## BP0596 TRAP transporter small permease protein in Bordetella pertussis

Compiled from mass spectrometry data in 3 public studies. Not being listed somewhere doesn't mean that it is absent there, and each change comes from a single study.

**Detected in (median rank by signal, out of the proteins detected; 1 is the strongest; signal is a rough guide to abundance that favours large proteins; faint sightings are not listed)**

cultured cells  no. 450 of 1500 (3 studies, 430 to 620)

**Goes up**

Bordetella pertussis Tohama I cultured in Steiner-Scholte medium | hfq deletion vs wild type, both in iron-replete medium | 2.7-fold (n=4)
Bordetella pertussis Tohama I cultured in Steiner-Scholte medium | hfq deletion vs wild type, both in iron-depleted medium | 5.8-fold (n=4)